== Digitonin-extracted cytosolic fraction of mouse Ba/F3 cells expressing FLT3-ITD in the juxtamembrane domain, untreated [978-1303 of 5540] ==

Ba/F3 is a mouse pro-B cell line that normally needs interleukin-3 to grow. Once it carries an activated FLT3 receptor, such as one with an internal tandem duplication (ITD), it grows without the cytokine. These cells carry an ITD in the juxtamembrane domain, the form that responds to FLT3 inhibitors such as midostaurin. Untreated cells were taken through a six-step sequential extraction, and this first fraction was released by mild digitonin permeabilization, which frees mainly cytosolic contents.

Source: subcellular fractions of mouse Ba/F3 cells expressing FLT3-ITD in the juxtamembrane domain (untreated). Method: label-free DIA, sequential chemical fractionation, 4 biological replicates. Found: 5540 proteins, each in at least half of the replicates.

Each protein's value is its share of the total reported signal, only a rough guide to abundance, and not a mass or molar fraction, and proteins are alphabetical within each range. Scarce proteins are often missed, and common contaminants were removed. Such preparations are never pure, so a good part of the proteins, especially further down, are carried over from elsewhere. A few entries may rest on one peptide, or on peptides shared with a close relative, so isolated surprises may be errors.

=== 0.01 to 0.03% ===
Aacs: known location: cytoplasm and cytosol; Acap1: known location: recycling endosome membrane; Actr1a: known location: cytoplasm and cytoskeleton; Adam10: known location: cell membrane and Golgi; Add3: known location: cytoplasm and cytoskeleton; Aebp2: known location: nucleus; Agl; Ak1: known location: cytoplasm; Ak3: known location: mitochondrion; Ak4: known location: mitochondrion; Akr7a2: known location: mitochondrion and Golgi; Alyref: known location: nucleus and cytoplasm; Anapc1; Anapc2; Anxa11: known location: cytoplasm and melanosome; Anxa4: known location: zymogen granule membrane.
Anxa7; Ap1b1: known location: cytoplasmic vesicle and clathrin-coated vesicle membrane; Ap2a2: known location: cell membrane and membrane; Ap2b1: known location: cell membrane and membrane; Ap2m1: known location: cell membrane and membrane; Ap2s1: known location: cell membrane and membrane; Arhgap1: known location: cytoplasm; Arhgap17: known location: membrane and cytoplasm; Arl1: known location: Golgi and membrane; Armc1: known location: cytoplasm and mitochondrion; Asf1b: known location: nucleus and cytoplasm; Asl; Atp6v1b2: known location: apical cell membrane and melanosome; Atxn10: known location: cytoplasm and perinuclear region; Bag1: known location: nucleus and cytoplasm; Bag2.
Bcas2: known location: nucleus and nucleolus; Birc6: known location: Golgi and endosome; Bles03; Bloc1s6: known location: cytoplasm and membrane; Blvrb: known location: cytoplasm; Bmp2k: known location: nucleus; Bola2: known location: cytoplasm and nucleus; Brox: known location: nucleus; Btaf1; Calcoco1: known location: cytoplasm and nucleus; Capn2: known location: cytoplasm and cell membrane; Card9: known location: cytoplasm; Carm1: known location: nucleus and cytoplasm; Carnmt1: known location: cytoplasm and cytosol; Cars; Casp9.
Cat: known location: peroxisome; Ccdc58; Ccs: known location: cytoplasm; Cd2ap: known location: cytoplasm and cytoskeleton; Cdc123: known location: cytoplasm; Cdc5l: known location: nucleus and cytoplasm; Cdk6: known location: cytoplasm and nucleus; Ces2g; Cfap36: known location: nucleus and cytoplasm; Chd4: known location: nucleus and cytoplasm; Chmp2a: known location: late endosome membrane and cytoplasm; Chmp4b: known location: cytoplasm and cytosol; Clic4: known location: cytoplasm and cytoskeleton; Clns1a: known location: cytoplasm and cytosol; Cluh: known location: cytoplasm and cytoplasmic granule; Cndp2: known location: cytoplasm.
Cnot1: known location: cytoplasm and p-body; Coasy: known location: cytoplasm and mitochondrion; Colgalt1: known location: endoplasmic reticulum; Cops3: known location: cytoplasm and nucleus; Cops7a: known location: cytoplasm and nucleus; Cops7b: known location: cytoplasm and nucleus; Coro7: known location: Golgi and cytoplasmic vesicle; Cpne2: known location: cytoplasm and nucleus; Cpsf2: known location: nucleus; Cpsf3: known location: nucleus; Csk: known location: cytoplasm and cell membrane; Csnk2a2: known location: nucleus and cytoplasm; Ctdp1: known location: nucleus and cytoplasm; Ctsz: known location: lysosome; Dbnl: known location: cytoplasm and cytoskeleton; Dctn4: known location: cytoplasm and cytoskeleton.
Ddt: known location: cytoplasm; Ddx21: known location: nucleus and nucleolus; Dhx36: known location: nucleus and cytoplasm; Dnajc21: known location: cytoplasm and nucleus; Dnmt1: known location: nucleus and cytoplasm; Dock8: known location: cytoplasm and cell membrane; Dok2; Dph1: known location: nucleus and cytoplasm; Drg2: known location: nucleus and cytoplasm; Dtymk; Eaf1: known location: nucleus and cajal body; EEF1AKNMT; Ehd1: known location: recycling endosome membrane and early endosome membrane; Eif2a; Eif2b1: known location: cytoplasm and cytosol; Eif2b2: known location: cytoplasm and cytosol.
Eif2d: known location: cytoplasm; Eif3h: known location: cytoplasm; Eif4g2; Eipr1: known location: Golgi; Elac2: known location: mitochondrion and nucleus; Elp2: known location: cytoplasm and nucleus; Epb41l2: known location: cytoplasm and cytoskeleton; Erp29: known location: endoplasmic reticulum and melanosome; Erp44: known location: endoplasmic reticulum; Exosc1: known location: nucleus and nucleolus; Exosc10: known location: cytoplasm and nucleus; Exosc7: known location: nucleus and nucleolus; Fip1l1: known location: nucleus; Fkbp5: known location: cytoplasm and nucleus; Fnbp1: known location: cytoplasm and cytoskeleton; Fnta.
Fus: known location: nucleus; Gapvd1: known location: membrane and endosome; Gar1: known location: nucleus and nucleolus; Ggh: known location: secreted and extracellular space; Glb1: known location: lysosome; Glrx: known location: cytoplasm; Gmeb2: known location: nucleus and cytoplasm; Gnas; Gnb1; Gng2: known location: cell membrane; Golph3l: known location: Golgi; Gopc: known location: cytoplasm and Golgi; Got2: known location: mitochondrion and cell membrane; Gphn: known location: postsynaptic cell membrane and cell membrane; Gps1: known location: cytoplasm and nucleus; Gpsm3: known location: cytoplasm.
Gpx1: known location: cytoplasm and mitochondrion; Grk2: known location: cytoplasm and cell membrane; Grn: known location: secreted and lysosome; Gse1; Gtf2b: known location: nucleus and chromosome; Gtf2f1: known location: nucleus; Gtpbp4: known location: nucleus and nucleolus; Guk1: known location: photoreceptor inner segment and cytoplasm; Hat1: known location: nucleus and mitochondrion; Hcfc1: known location: nucleus and cytoplasm; Hk1: known location: mitochondrion and cytoplasm; Hmgb3: known location: nucleus and chromosome; Hnrnpul1: known location: nucleus; Hook3: known location: cytoplasm and cytoskeleton; Hspa4l: known location: cytoplasm and nucleus; Hspbp1.
Idh3a: known location: mitochondrion; Ifitm3: known location: cell membrane and late endosome membrane; Il2ra: known location: membrane; Ilk: known location: cell junction and focal adhesion; Ilkap: known location: cytoplasm; Impa2: known location: cytoplasm; Jmjd6: known location: nucleus and nucleoplasm; Jpt1: known location: nucleus and cytoplasm; Kcnab2: known location: cytoplasm and membrane; Kif11: known location: cytoplasm and cytoskeleton; Lamtor3: known location: late endosome membrane; Lamtor5: known location: lysosome and cytoplasm; Lgmn: known location: lysosome; Lrch4: known location: cell membrane; Lrpap1: known location: rough endoplasmic reticulum lumen and endoplasmic reticulum; Lsm8: known location: nucleus.
Lyar: known location: nucleus and nucleolus; Lypla2: known location: cytoplasm; Lyplal1: known location: cytoplasm and cytosol; M6pr: known location: lysosome; Man2b2: known location: secreted; Mapre1: known location: cytoplasm and cytoskeleton; Mblac1: known location: cytoplasm and cytosol; Mdp1; Mea1; Mepce: known location: nucleus; Mif4gd: known location: cytoplasm and nucleus; Mki67: known location: chromosome and nucleus; Mms19: known location: nucleus and cytoplasm; Mpp6; Mroh6; Mrto4: known location: nucleus and nucleolus.
Mtor: known location: lysosome and endoplasmic reticulum; Mvp: known location: cytoplasm and nucleus; Myo9b: known location: cytoplasm and cell cortex; Naa20: known location: cytoplasm and nucleus; Naa25: known location: cytoplasm; Nacc1: known location: nucleus and cytoplasm; Nans: known location: cytoplasm; Napa: known location: cell membrane; Napg: known location: membrane and Golgi; Napsa: known location: secreted; Ncapg; Ncaph: known location: nucleus and cytoplasm; Ncbp1: known location: nucleus and cytoplasm; Ncf1: known location: cytoplasm and cytosol; Ncf2: known location: cytoplasm; Ncor1: known location: nucleus.
Ndrg3; Nek6: known location: cytoplasm and nucleus; Nek7: known location: nucleus and cytoplasm; Nit2: known location: cytoplasm; Nmt1: known location: cytoplasm and cytosol; Nub1: known location: nucleus; Nup153: known location: nucleus and nuclear pore complex; Nup155: known location: nucleus and nuclear pore complex; Oat: known location: mitochondrion; Osbp: known location: cytoplasm and cytosol; Oxsr1: known location: cytoplasm; P4ha1: known location: endoplasmic reticulum; Pabpn1: known location: cytoplasm and nucleus; Pbdc1; Pbk; Pcmt1: known location: cytoplasm and cytosol.
Pdap1; Pdcl3: known location: cytoplasm and perinuclear region; Pdxk: known location: cytoplasm and cytosol; Pef1: known location: cytoplasm and endoplasmic reticulum; Pfdn2: known location: nucleus and cytoplasm; Pfkm: known location: cytoplasm and cell projection; Pitpna: known location: cytoplasm and nucleus; Pitpnc1: known location: cytoplasm and nucleus; Plp2: known location: membrane; Pnpo; Polr1a: known location: nucleus and nucleolus; Polr2g: known location: nucleus; Ppa2: known location: mitochondrion; Ppie: known location: nucleus; Ppm1g: known location: nucleus and membrane; Ppme1.
Ppp1cb: known location: cytoplasm and nucleus; Ppp1r14b: known location: cytoplasm; Ppp2r2a; Ppt1: known location: lysosome and secreted; Prcd: known location: cell projection and cilium; Prorsd1; Prpf8: known location: nucleus; Psmb5: known location: cytoplasm and nucleus; Psmd10: known location: cytoplasm and nucleus; Psmd13; Psmf1: known location: cytoplasm and endoplasmic reticulum; Ptk2b: known location: cytoplasm and perinuclear region; Ptpn7: known location: cytoplasm and cytoskeleton; Ptprc: known location: cell membrane and membrane raft; Pura: known location: nucleus; Purb: known location: nucleus.
Pygm; Qtrt1: known location: cytoplasm and mitochondrion; Rab10: known location: cytoplasmic vesicle membrane and Golgi; Rab2a: known location: endoplasmic reticulum and melanosome; Rabl6: known location: nucleus and cytoplasm; Rasa1; Rasal3: known location: cytoplasm and cell cortex; Rbm33: known location: nucleus and cytoplasm; Rela: known location: nucleus and cytoplasm; Rfc4: known location: nucleus; Rida: known location: cytoplasm and nucleus; Rnh1: known location: cytoplasm and nucleus; Rnpep: known location: secreted; Rpa1: known location: nucleus and pml body; Rpa3: known location: nucleus; Rpp25l: known location: nucleus.
Rps27l; S100a4: known location: secreted and nucleus; S100a8: known location: secreted and cytoplasm; Saal1: known location: nucleus; Sdcbp: known location: cell junction and focal adhesion; Sec23ip: known location: cytoplasmic vesicle and copii-coated vesicle membrane; Sec24a: known location: cytoplasmic vesicle and copii-coated vesicle membrane; Sec24b; Sep-07; Sep-09; Sf3a3: known location: nucleus; Sf3b5: known location: nucleus; Sgta: known location: cytoplasm and nucleus; Sh3bgrl3: known location: cytoplasm and cytosol; Shmt2: known location: mitochondrion and cytoplasm; Sipa1: known location: nucleus and cytoplasm.
Slc7a1: known location: cell membrane; Smu1: known location: cytoplasm and nucleus; Snrpd2: known location: cytoplasm and cytosol; Snw1: known location: nucleus; Snx6: known location: early endosome membrane and cytoplasmic vesicle; Spn: known location: membrane and cell projection; Sptan1: known location: cytoplasm and cytoskeleton; Srp14: known location: cytoplasm; Srrm2: known location: nucleus; Srsf6: known location: nucleus; Stk10: known location: cell membrane; Swap70: known location: cytoplasm and cell membrane; Sympk: known location: cytoplasm and cytoskeleton; Tbc1d9b: known location: membrane; Tbcd: known location: cell junction and tight junction; Thop1: known location: cytoplasm.
Thrap3: known location: nucleus and nucleoplasm; Tial1: known location: nucleus and cytoplasm; Tiam1: known location: cell junction and cell membrane; Tpr: known location: nucleus and nuclear pore complex; Trip12: known location: nucleus and nucleoplasm; Trmt5: known location: mitochondrion and nucleus; Trmt6: known location: nucleus; Trmt61a: known location: nucleus; Trnt1: known location: mitochondrion and cytoplasm; Ttc9c; Tuba1c: known location: cytoplasm and cytoskeleton; Tuba4a: known location: cytoplasm and cytoskeleton; Tubal3: known location: cytoplasm and cytoskeleton; Txnrd1: known location: cytoplasm; U2surp: known location: nucleus; Ube2q1: known location: nucleus and cell projection.
Ube2s; Ube2z: known location: cytoplasm and nucleus; Ube3c; Ubl7; Ubtf: known location: nucleus and nucleolus; Uggt1: known location: endoplasmic reticulum; Unk: known location: cytoplasm; Usp10: known location: cytoplasm and nucleus; Usp39: known location: nucleus; Usp5: known location: cytoplasm and stress granule; Vcl: known location: cell membrane and cell junction; Vcpip1: known location: nucleus and cytoplasm; Vps36: known location: cytoplasm and endosome; Vrk1: known location: nucleus and cytoplasm; Was: known location: cytoplasm and cytoskeleton; Wdfy4: known location: early endosome and endoplasmic reticulum.
Wdr5: known location: nucleus; Wdr77: known location: nucleus and cytoplasm; Xrcc6: known location: nucleus and chromosome; Ywhaq: known location: cytoplasm; Zc3h11a: known location: nucleus; Zfp36l2: known location: nucleus and cytoplasm.